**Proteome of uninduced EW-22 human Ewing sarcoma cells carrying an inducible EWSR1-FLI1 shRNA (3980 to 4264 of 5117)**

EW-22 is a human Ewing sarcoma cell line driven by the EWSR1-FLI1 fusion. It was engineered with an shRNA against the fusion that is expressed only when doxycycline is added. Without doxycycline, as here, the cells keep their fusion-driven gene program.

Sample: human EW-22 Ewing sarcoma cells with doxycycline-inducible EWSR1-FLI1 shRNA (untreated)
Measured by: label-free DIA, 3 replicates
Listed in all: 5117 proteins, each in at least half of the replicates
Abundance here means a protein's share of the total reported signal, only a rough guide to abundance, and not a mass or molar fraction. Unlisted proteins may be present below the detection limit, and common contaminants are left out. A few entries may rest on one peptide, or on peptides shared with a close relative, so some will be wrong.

3980. POU3F2 POU domain, class 3, transcription factor 2 [P20265]  8.9 ppm
3981. RTL8C Retrotransposon Gag-like protein 8C [A6ZKI3]  8.9 ppm
3982. KIRREL1 Kin of IRRE-like protein 1 [Q96J84]  8.9 ppm
3983. OSBPL11 Oxysterol-binding protein-related protein 11 [Q9BXB4]  8.9 ppm
3984. VAMP2 Vesicle-associated membrane protein 2 [P63027]  8.9 ppm
3985. C17orf75 Protein Njmu-R1 [Q9HAS0]  8.9 ppm
3986. STXBP2 Syntaxin-binding protein 2 [Q15833]  8.9 ppm
3987. CD40 Tumor necrosis factor receptor superfamily member 5 [P25942]  8.9 ppm
3988. RSRC2 Arginine/serine-rich coiled-coil protein 2 [Q7L4I2]  8.9 ppm
3989. EHD4 EH domain-containing protein 4 [Q9H223]  8.9 ppm
3990. ADD2 Beta-adducin [P35612]  8.8 ppm
3991. BUB1B Mitotic checkpoint serine/threonine-protein kinase BUB1 beta [O60566]  8.8 ppm
3992. CNKSR2 Connector enhancer of kinase suppressor of ras 2 [Q8WXI2]  8.8 ppm
3993. MTSS2 Protein MTSS 2 [Q765P7]  8.8 ppm
3994. CHCHD2 Coiled-coil-helix-coiled-coil-helix domain-containing protein 2 [Q9Y6H1]  8.8 ppm
3995. MYL6B Myosin light chain 6B [P14649]  8.8 ppm
3996. NAA30 N-alpha-acetyltransferase 30 [Q147X3]  8.8 ppm
3997. MICAL3 [F-actin]-monooxygenase MICAL3 [Q7RTP6]  8.8 ppm
3998. SIPA1L1 Signal-induced proliferation-associated 1-like protein 1 [O43166]  8.8 ppm
3999. SNAPIN SNARE-associated protein Snapin [O95295]  8.8 ppm
4000. KIT Mast/stem cell growth factor receptor Kit [P10721]  8.8 ppm
4001. LYST Lysosomal-trafficking regulator [Q99698]  8.8 ppm
4002. LSM6 U6 snRNA-associated Sm-like protein LSm6 [P62312]  8.7 ppm
4003. RABL3 Rab-like protein 3 [Q5HYI8]  8.7 ppm
4004. IMP4 U3 small nucleolar ribonucleoprotein protein IMP4 [Q96G21]  8.7 ppm
4005. SRGAP2 SLIT-ROBO Rho GTPase-activating protein 2 [O75044]  8.7 ppm
4006. KDM4B Lysine-specific demethylase 4B [O94953]  8.7 ppm
4007. MPG DNA-3-methyladenine glycosylase [P29372]  8.7 ppm
4008. NEFL Neurofilament light polypeptide [P07196]  8.7 ppm
4009. ANLN Anillin [Q9NQW6]  8.7 ppm
4010. CIAO2B Cytosolic iron-sulfur assembly component 2B [Q9Y3D0]  8.7 ppm
4011. NPC1 NPC intracellular cholesterol transporter 1 [O15118]  8.7 ppm
4012. LENG8 Leukocyte receptor cluster member 8 [Q96PV6]  8.7 ppm
4013. PPP1R11 E3 ubiquitin-protein ligase PPP1R11 [O60927]  8.7 ppm
4014. OXA1L Mitochondrial inner membrane protein OXA1L [Q15070]  8.7 ppm
4015. MYO1G Unconventional myosin-Ig [B0I1T2]  8.7 ppm
4016. EPHA3 Ephrin type-A receptor 3 [P29320]  8.7 ppm
4017. REEP4 Receptor expression-enhancing protein 4 [Q9H6H4]  8.7 ppm
4018. RRP7A Ribosomal RNA-processing protein 7 homolog A [Q9Y3A4]  8.6 ppm
4019. KRAS GTPase KRas [P01116]  8.6 ppm
4020. TOPAZ1 Protein TOPAZ1 [Q8N9V7]  8.6 ppm
4021. GALNT7 N-acetylgalactosaminyltransferase 7 [Q86SF2]  8.6 ppm
4022. GLB1L2 Beta-galactosidase-1-like protein 2 [Q8IW92]  8.6 ppm
4023. MFAP4 Microfibril-associated glycoprotein 4 [P55083]  8.6 ppm
4024. MT-ND3 NADH-ubiquinone oxidoreductase chain 3 [P03897]  8.6 ppm
4025. RNF2 E3 ubiquitin-protein ligase RING2 [Q99496]  8.6 ppm
4026. CDC23 Cell division cycle protein 23 homolog [Q9UJX2]  8.6 ppm
4027. VPS35L VPS35 endosomal protein-sorting factor-like [Q7Z3J2]  8.6 ppm
4028. USP3 Ubiquitin carboxyl-terminal hydrolase 3 [Q9Y6I4]  8.6 ppm
4029. QSOX2 Sulfhydryl oxidase 2 [Q6ZRP7]  8.6 ppm
4030. PHKB Phosphorylase b kinase regulatory subunit beta [Q93100]  8.6 ppm
4031. RPS27L Ribosomal protein eS27-like [Q71UM5]  8.6 ppm
4032. MTA3 Metastasis-associated protein MTA3 [Q9BTC8]  8.6 ppm
4033. FRMPD3 FERM and PDZ domain-containing protein 3 [Q5JV73]  8.5 ppm
4034. EDIL3 EGF-like repeat and discoidin I-like domain-containing protein 3 [O43854]  8.5 ppm
4035. SLMAP Sarcolemmal membrane-associated protein [Q14BN4]  8.5 ppm
4036. ARF1 ADP-ribosylation factor 1 [P84077]  8.5 ppm
4037. SNIP1 Smad nuclear-interacting protein 1 [Q8TAD8]  8.5 ppm
4038. RMND1 Required for meiotic nuclear division protein 1 homolog [Q9NWS8]  8.5 ppm
4039. APLP2 Amyloid beta precursor like protein 2 [Q06481]  8.5 ppm
4040. QSOX1 Sulfhydryl oxidase 1 [O00391]  8.5 ppm
4041. RIOX1 Ribosomal oxygenase 1 [Q9H6W3]  8.5 ppm
4042. CHD2 Chromodomain-helicase-DNA-binding protein 2 [O14647]  8.5 ppm
4043. CHMP3 Charged multivesicular body protein 3 [Q9Y3E7]  8.4 ppm
4044. UBE2A Ubiquitin-conjugating enzyme E2 A [P49459]  8.4 ppm
4045. RAPGEF6 Rap guanine nucleotide exchange factor 6 [Q8TEU7]  8.4 ppm
4046. CCS Copper chaperone for superoxide dismutase [O14618]  8.4 ppm
4047. FHL3 Four and a half LIM domains protein 3 [Q13643]  8.4 ppm
4048. SDF2 Stromal cell-derived factor 2 [Q99470]  8.4 ppm
4049. RBX1 E3 ubiquitin-protein ligase RBX1 [P62877]  8.4 ppm
4050. MTERF3 Transcription termination factor 3, mitochondrial [Q96E29]  8.4 ppm
4051. HLA-F HLA class I histocompatibility antigen, alpha chain F [P30511]  8.4 ppm
4052. CWC15 Spliceosome-associated protein CWC15 homolog [Q9P013]  8.4 ppm
4053. CLTB Clathrin light chain B [P09497]  8.4 ppm
4054. TACC2 Transforming acidic coiled-coil-containing protein 2 [O95359]  8.3 ppm
4055. LDLRAP1 Low density lipoprotein receptor adapter protein 1 [Q5SW96]  8.3 ppm
4056. LPCAT3 Lysophospholipid acyltransferase 5 [Q6P1A2]  8.3 ppm
4057. CMTM3 CKLF-like MARVEL transmembrane domain-containing protein 3 [Q96MX0]  8.3 ppm
4058. MT-ND4 NADH-ubiquinone oxidoreductase chain 4 [P03905]  8.3 ppm
4059. CRBN Protein cereblon [Q96SW2]  8.3 ppm
4060. SUMO1 Small ubiquitin-related modifier 1 [P63165]  8.3 ppm
4061. SH3BGRL Adapter SH3BGRL [O75368]  8.2 ppm
4062. CASP7 Caspase-7 [P55210]  8.2 ppm
4063. WDR47 WD repeat-containing protein 47 [O94967]  8.2 ppm
4064. ZFC3H1 Zinc finger C3H1 domain-containing protein [O60293]  8.2 ppm
4065. TFB1M Dimethyladenosine transferase 1, mitochondrial [Q8WVM0]  8.2 ppm
4066. AKT1 RAC-alpha serine/threonine-protein kinase [P31749]  8.2 ppm
4067. EMC8 ER membrane protein complex subunit 8 [O43402]  8.2 ppm
4068. GLA Alpha-galactosidase A [P06280]  8.2 ppm
4069. CCNL1 Cyclin-L1 [Q9UK58]  8.2 ppm
4070. NFS1 Cysteine desulfurase [Q9Y697]  8.2 ppm
4071. COL5A2 Collagen alpha-2(V) chain [P05997]  8.2 ppm
4072. NCALD Neurocalcin-delta [P61601]  8.2 ppm
4073. SLC39A7 Zinc transporter SLC39A7 [Q92504]  8.2 ppm
4074. ATP2B3 Plasma membrane calcium-transporting ATPase 3 [Q16720]  8.2 ppm
4075. INTS10 Integrator complex subunit 10 [Q9NVR2]  8.2 ppm
4076. ZNF281 Zinc finger protein 281 [Q9Y2X9]  8.1 ppm
4077. KCNU1 Potassium channel subfamily U member 1 [A8MYU2]  8.1 ppm
4078. VIPAS39 Spermatogenesis-defective protein 39 homolog [Q9H9C1]  8.1 ppm
4079. UQCC2 Ubiquinol-cytochrome c reductase complex assembly factor 2 [Q9BRT2]  8.1 ppm
4080. TMEM209 Transmembrane protein 209 [Q96SK2]  8.1 ppm
4081. GINS3 DNA replication complex GINS protein PSF3 [Q9BRX5]  8.1 ppm
4082. DOCK1 Dedicator of cytokinesis protein 1 [Q14185]  8.1 ppm
4083. WDR75 WD repeat-containing protein 75 [Q8IWA0]  8.1 ppm
4084. AKAP1 A-kinase anchor protein 1, mitochondrial [Q92667]  8.1 ppm
4085. ACAP1 Arf-GAP with coiled-coil, ANK repeat and PH domain-containing protein 1 [Q15027]  8.1 ppm
4086. COMMD3 COMM domain-containing protein 3 [Q9UBI1]  8 ppm
4087. NCAPG2 Condensin-2 complex subunit G2 [Q86XI2]  8 ppm
4088. UBAC1 Ubiquitin-associated domain-containing protein 1 [Q9BSL1]  8 ppm
4089. KAT2B Histone acetyltransferase KAT2B [Q92831]  8 ppm
4090. NAA40 N-alpha-acetyltransferase 40 [Q86UY6]  8 ppm
4091. PDCD2L Programmed cell death protein 2-like [Q9BRP1]  8 ppm
4092. NUMBL Numb-like protein [Q9Y6R0]  8 ppm
4093. POP4 Ribonuclease P protein subunit p29 [O95707]  8 ppm
4094. HDHD3 Haloacid dehalogenase-like hydrolase domain-containing protein 3 [Q9BSH5]  8 ppm
4095. KCMF1 E3 ubiquitin-protein ligase KCMF1 [Q9P0J7]  8 ppm
4096. SIRPA Tyrosine-protein phosphatase non-receptor type substrate 1 [P78324]  7.9 ppm
4097. NFKB2 Nuclear factor NF-kappa-B p100 subunit [Q00653]  7.9 ppm
4098. LSM3 U6 snRNA-associated Sm-like protein LSm3 [P62310]  7.9 ppm
4099. PRKACG cAMP-dependent protein kinase catalytic subunit gamma [P22612]  7.9 ppm
4100. AVL9 Late secretory pathway protein AVL9 homolog [Q8NBF6]  7.9 ppm
4101. DSG2 Desmoglein-2 [Q14126]  7.9 ppm
4102. ANKZF1 tRNA endonuclease ANKZF1 [Q9H8Y5]  7.9 ppm
4103. FNTB Protein farnesyltransferase subunit beta [P49356]  7.9 ppm
4104. TTF2 Transcription termination factor 2 [Q9UNY4]  7.8 ppm
4105. TRMT61A tRNA (adenine(58)-N(1))-methyltransferase catalytic subunit TRMT61A [Q96FX7]  7.8 ppm
4106. FAM107B Protein FAM107B [Q9H098]  7.8 ppm
4107. LMCD1 LIM and cysteine-rich domains protein 1 [Q9NZU5]  7.8 ppm
4108. CDK12 Cyclin-dependent kinase 12 [Q9NYV4]  7.8 ppm
4109. CDK19 Cyclin-dependent kinase 19 [Q9BWU1]  7.8 ppm
4110. PHF3 PHD finger protein 3 [Q92576]  7.8 ppm
4111. RPS19BP1 Active regulator of SIRT1 [Q86WX3]  7.8 ppm
4112. ABCB1 ATP-dependent translocase ABCB1 [P08183]  7.8 ppm
4113. DYNLT3 Dynein light chain Tctex-type 3 [P51808]  7.8 ppm
4114. MMTAG2 Multiple myeloma tumor-associated protein 2 [Q9BU76]  7.8 ppm
4115. MID1 E3 ubiquitin-protein ligase Midline-1 [O15344]  7.8 ppm
4116. FZD1 Frizzled-1 [Q9UP38]  7.8 ppm
4117. JPH1 Junctophilin-1 [Q9HDC5]  7.8 ppm
4118. CD151 CD151 antigen [P48509]  7.7 ppm
4119. TRMT5 tRNA (guanine(37)-N(1))-methyltransferase [Q32P41]  7.7 ppm
4120. ATP5PF ATP synthase peripheral stalk subunit F6, mitochondrial [P18859]  7.7 ppm
4121. PDHX Pyruvate dehydrogenase protein X component, mitochondrial [O00330]  7.7 ppm
4122. KLB Beta-klotho [Q86Z14]  7.7 ppm
4123. OXSM 3-oxoacyl-[acyl-carrier-protein] synthase, mitochondrial [Q9NWU1]  7.7 ppm
4124. TANGO2 Transport and Golgi organization protein 2 homolog [Q6ICL3]  7.7 ppm
4125. ACAD10 Acyl-CoA dehydrogenase family member 10 [Q6JQN1]  7.7 ppm
4126. ELMOD2 ELMO domain-containing protein 2 [Q8IZ81]  7.7 ppm
4127. ERMP1 Endoplasmic reticulum metallopeptidase 1 [Q7Z2K6]  7.7 ppm
4128. CAMSAP1 Calmodulin-regulated spectrin-associated protein 1 [Q5T5Y3]  7.7 ppm
4129. EED Polycomb protein EED [O75530]  7.7 ppm
4130. GALNS N-acetylgalactosamine-6-sulfatase [P34059]  7.7 ppm
4131. NUDCD2 NudC domain-containing protein 2 [Q8WVJ2]  7.7 ppm
4132. NSD3 Histone-lysine N-methyltransferase NSD3 [Q9BZ95]  7.7 ppm
4133. GGA1 ADP-ribosylation factor-binding protein GGA1 [Q9UJY5]  7.7 ppm
4134. THEM6 Protein THEM6 [Q8WUY1]  7.6 ppm
4135. TRAPPC2L Trafficking protein particle complex subunit 2-like protein [Q9UL33]  7.6 ppm
4136. PI4K2A Phosphatidylinositol 4-kinase type 2-alpha [Q9BTU6]  7.6 ppm
4137. SCARB1 Scavenger receptor class B member 1 [Q8WTV0]  7.6 ppm
4138. TMEM9 Proton-transporting V-type ATPase complex assembly regulator TMEM9 [Q9P0T7]  7.6 ppm
4139. PSD4 PH and SEC7 domain-containing protein 4 [Q8NDX1]  7.6 ppm
4140. WDR54 WD repeat-containing protein 54 [Q9H977]  7.6 ppm
4141. ERCC6L DNA excision repair protein ERCC-6-like [Q2NKX8]  7.6 ppm
4142. KRI1 Protein KRI1 homolog [Q8N9T8]  7.5 ppm
4143. CYP21A2 Steroid 21-hydroxylase [P08686]  7.5 ppm
4144. NKAP NF-kappa-B-activating protein [Q8N5F7]  7.5 ppm
4145. MYLK Myosin light chain kinase, smooth muscle [Q15746]  7.5 ppm
4146. DCAF8 DDB1- and CUL4-associated factor 8 [Q5TAQ9]  7.5 ppm
4147. PRKAR1B cAMP-dependent protein kinase type I-beta regulatory subunit [P31321]  7.5 ppm
4148. NFATC2IP NFATC2-interacting protein [Q8NCF5]  7.5 ppm
4149. AGPAT5 1-acyl-sn-glycerol-3-phosphate acyltransferase epsilon [Q9NUQ2]  7.5 ppm
4150. LSM8 U6 snRNA-associated Sm-like protein LSm8 [O95777]  7.5 ppm
4151. NOMO1 BOS complex subunit NOMO1 [Q15155]  7.5 ppm
4152. ODF2 Outer dense fiber protein 2 [Q5BJF6]  7.5 ppm
4153. MTHFSD Methenyltetrahydrofolate synthase domain-containing protein [Q2M296]  7.5 ppm
4154. DCLK2 Serine/threonine-protein kinase DCLK2 [Q8N568]  7.5 ppm
4155. MIB2 E3 ubiquitin-protein ligase MIB2 [Q96AX9]  7.5 ppm
4156. VPS41 Vacuolar protein sorting-associated protein 41 homolog [P49754]  7.5 ppm
4157. SAMD11 Sterile alpha motif domain-containing protein 11 [Q96NU1]  7.5 ppm
4158. DHODH Dihydroorotate dehydrogenase (quinone), mitochondrial [Q02127]  7.4 ppm
4159. MED24 Mediator of RNA polymerase II transcription subunit 24 [O75448]  7.4 ppm
4160. LRRC8A Volume-regulated anion channel subunit LRRC8A [Q8IWT6]  7.4 ppm
4161. KLHDC4 Kelch domain-containing protein 4 [Q8TBB5]  7.4 ppm
4162. TSPAN3 Tetraspanin-3 [O60637]  7.4 ppm
4163. BCKDK Branched-chain alpha-ketoacid dehydrogenase kinase [O14874]  7.4 ppm
4164. SUDS3 Sin3 histone deacetylase corepressor complex component SDS3 [Q9H7L9]  7.4 ppm
4165. FOXRED1 FAD-dependent oxidoreductase domain-containing protein 1 [Q96CU9]  7.4 ppm
4166. CEMIP2 Cell surface hyaluronidase CEMIP2 [Q9UHN6]  7.4 ppm
4167. ELOVL1 Very long chain fatty acid elongase 1 [Q9BW60]  7.4 ppm
4168. NDUFAF3 NADH dehydrogenase [ubiquinone] 1 alpha subcomplex assembly factor 3 [Q9BU61]  7.3 ppm
4169. TJAP1 Tight junction-associated protein 1 [Q5JTD0]  7.3 ppm
4170. RPIA Ribose-5-phosphate isomerase [P49247]  7.3 ppm
4171. CDCA8 Borealin [Q53HL2]  7.3 ppm
4172. PANK2 Pantothenate kinase 2, mitochondrial [Q9BZ23]  7.3 ppm
4173. GHDC GH3 domain-containing protein [Q8N2G8]  7.3 ppm
4174. TXNDC9 Thioredoxin domain-containing protein 9 [O14530]  7.3 ppm
4175. RIMOC1 RAB7A-interacting MON1-CCZ1 complex subunit 1 [A6NDU8]  7.3 ppm
4176. IFIT5 Interferon-induced protein with tetratricopeptide repeats 5 [Q13325]  7.3 ppm
4177. NFIA Nuclear factor 1 A-type [Q12857]  7.3 ppm
4178. ADA Adenosine deaminase [P00813]  7.3 ppm
4179. LSR Lipolysis-stimulated lipoprotein receptor [Q86X29]  7.2 ppm
4180. QRSL1 Glutamyl-tRNA(Gln) amidotransferase subunit A, mitochondrial [Q9H0R6]  7.2 ppm
4181. POP7 Ribonuclease P protein subunit p20 [O75817]  7.2 ppm
4182. INCENP Inner centromere protein [Q9NQS7]  7.2 ppm
4183. KPTN KICSTOR complex protein kaptin [Q9Y664]  7.2 ppm
4184. WIPF2 WAS/WASL-interacting protein family member 2 [Q8TF74]  7.2 ppm
4185. GPALPP1 GPALPP motifs-containing protein 1 [Q8IXQ4]  7.2 ppm
4186. SMAD3 Mothers against decapentaplegic homolog 3 [P84022]  7.2 ppm
4187. FAM114A2 Protein FAM114A2 [Q9NRY5]  7.2 ppm
4188. TMA7 Translation machinery-associated protein 7 [Q9Y2S6]  7.2 ppm
4189. APIP Methylthioribulose-1-phosphate dehydratase [Q96GX9]  7.2 ppm
4190. RPP25 Ribonuclease P protein subunit p25 [Q9BUL9]  7.2 ppm
4191. SUZ12 Polycomb protein SUZ12 [Q15022]  7.2 ppm
4192. RALGAPA2 Ral GTPase-activating protein subunit alpha-2 [Q2PPJ7]  7.2 ppm
4193. ICMT Protein-S-isoprenylcysteine O-methyltransferase [O60725]  7.1 ppm
4194. GPC4 Glypican-4 [O75487]  7.1 ppm
4195. PTPN14 Tyrosine-protein phosphatase non-receptor type 14 [Q15678]  7.1 ppm
4196. RBL1 Retinoblastoma-like protein 1 [P28749]  7.1 ppm
4197. NDUFA5 NADH dehydrogenase [ubiquinone] 1 alpha subcomplex subunit 5 [Q16718]  7.1 ppm
4198. ARHGEF25 Rho guanine nucleotide exchange factor 25 [Q86VW2]  7.1 ppm
4199. CETN2 Centrin-2 [P41208]  7.1 ppm
4200. PDE3A cGMP-inhibited 3',5'-cyclic phosphodiesterase 3A [Q14432]  7.1 ppm
4201. MGST1 Microsomal glutathione S-transferase 1 [P10620]  7.1 ppm
4202. RBMX2 RNA-binding motif protein, X-linked 2 [Q9Y388]  7.1 ppm
4203. AZGP1 Zinc-alpha-2-glycoprotein [P25311]  7.1 ppm
4204. MTMR2 Phosphatidylinositol-3,5-bisphosphate 3-phosphatase MTMR2 [Q13614]  7.1 ppm
4205. NSD1 Histone-lysine N-methyltransferase, H3 lysine-36 specific [Q96L73]  7.1 ppm
4206. TGS1 Trimethylguanosine synthase [Q96RS0]  7 ppm
4207. MSI2 RNA-binding protein Musashi homolog 2 [Q96DH6]  7 ppm
4208. ADI1 Acireductone dioxygenase [Q9BV57]  7 ppm
4209. SLC25A14 Brain mitochondrial carrier protein 1 [O95258]  7 ppm
4210. RAB8B Ras-related protein Rab-8B [Q92930]  7 ppm
4211. TMED8 Protein TMED8 [Q6PL24]  7 ppm
4212. RPP40 Ribonuclease P protein subunit p40 [O75818]  7 ppm
4213. WDR37 WD repeat-containing protein 37 [Q9Y2I8]  7 ppm
4214. ATF2 Cyclic AMP-dependent transcription factor ATF-2 [P15336]  7 ppm
4215. TBK1 Serine/threonine-protein kinase TBK1 [Q9UHD2]  7 ppm
4216. ZC3H13 Zinc finger CCCH domain-containing protein 13 [Q5T200]  7 ppm
4217. KYAT1 Kynurenine--oxoglutarate transaminase 1 [Q16773]  7 ppm
4218. PDE4DIP Myomegalin [Q5VU43]  6.9 ppm
4219. MYO1A Unconventional myosin-Ia [Q9UBC5]  6.9 ppm
4220. EHD3 EH domain-containing protein 3 [Q9NZN3]  6.9 ppm
4221. UNC119 Protein unc-119 homolog A [Q13432]  6.9 ppm
4222. GOSR1 Golgi SNAP receptor complex member 1 [O95249]  6.9 ppm
4223. BRAP BRCA1-associated protein [Q7Z569]  6.9 ppm
4224. STAG1 Cohesin subunit SA-1 [Q8WVM7]  6.9 ppm
4225. IREB2 Iron-responsive element-binding protein 2 [P48200]  6.9 ppm
4226. TAOK1 Serine/threonine-protein kinase TAO1 [Q7L7X3]  6.9 ppm
4227. YIF1B Protein YIF1B [Q5BJH7]  6.8 ppm
4228. RAB4B Ras-related protein Rab-4B [P61018]  6.8 ppm
4229. PI4KB Phosphatidylinositol 4-kinase beta [Q9UBF8]  6.8 ppm
4230. RBM45 RNA-binding protein 45 [Q8IUH3]  6.8 ppm
4231. HS6ST2 Heparan-sulfate 6-O-sulfotransferase 2 [Q96MM7]  6.8 ppm
4232. FAM133B Protein FAM133B [Q5BKY9]  6.8 ppm
4233. TTYH3 Protein tweety homolog 3 [Q9C0H2]  6.8 ppm
4234. CHMP1B Charged multivesicular body protein 1b [Q7LBR1]  6.8 ppm
4235. COMMD4 COMM domain-containing protein 4 [Q9H0A8]  6.8 ppm
4236. PLOD2 Procollagen-lysine,2-oxoglutarate 5-dioxygenase 2 [O00469]  6.7 ppm
4237. NCOA4 Nuclear receptor coactivator 4 [Q13772]  6.7 ppm
4238. TGOLN2 Trans-Golgi network integral membrane protein 2 [O43493]  6.7 ppm
4239. CWF19L2 CWF19-like protein 2 [Q2TBE0]  6.7 ppm
4240. PRCC Proline-rich protein PRCC [Q92733]  6.7 ppm
4241. RAB2B Ras-related protein Rab-2B [Q8WUD1]  6.7 ppm
4242. PDLIM1 PDZ and LIM domain protein 1 [O00151]  6.7 ppm
4243. ATE1 Arginyl-tRNA--protein transferase 1 [O95260]  6.7 ppm
4244. PPFIA3 Liprin-alpha-3 [O75145]  6.7 ppm
4245. LAMTOR4 Ragulator complex protein LAMTOR4 [Q0VGL1]  6.7 ppm
4246. MAPK6 Mitogen-activated protein kinase 6 [Q16659]  6.7 ppm
4247. YIPF5 Protein YIPF5 [Q969M3]  6.6 ppm
4248. HECW2 E3 ubiquitin-protein ligase HECW2 [Q9P2P5]  6.6 ppm
4249. CLCN7 H(+)/Cl(-) exchange transporter 7 [P51798]  6.6 ppm
4250. DUSP3 Dual specificity protein phosphatase 3 [P51452]  6.6 ppm
4251. NFX1 Transcriptional repressor NF-X1 [Q12986]  6.6 ppm
4252. NFRKB Nuclear factor related to kappa-B-binding protein [Q6P4R8]  6.6 ppm
4253. PIP4P1 Type 1 phosphatidylinositol 4,5-bisphosphate 4-phosphatase [Q86T03]  6.6 ppm
4254. LXN Latexin [Q9BS40]  6.6 ppm
4255. TMEM128 Transmembrane protein 128 [Q5BJH2]  6.6 ppm
4256. STK38 Serine/threonine-protein kinase 38 [Q15208]  6.6 ppm
4257. MTM1 Myotubularin [Q13496]  6.6 ppm
4258. ERCC2 General transcription and DNA repair factor IIH helicase subunit XPD [P18074]  6.6 ppm
4259. SNRNP27 U4/U6.U5 small nuclear ribonucleoprotein 27 kDa protein [Q8WVK2]  6.6 ppm
4260. EPHA4 Ephrin type-A receptor 4 [P54764]  6.6 ppm
4261. CREG1 Protein CREG1 [O75629]  6.6 ppm
4262. ZWILCH Protein zwilch homolog [Q9H900]  6.6 ppm
4263. CAAP1 Caspase activity and apoptosis inhibitor 1 [Q9H8G2]  6.6 ppm
4264. PNMA2 Paraneoplastic antigen Ma2 [Q9UL42]  6.5 ppm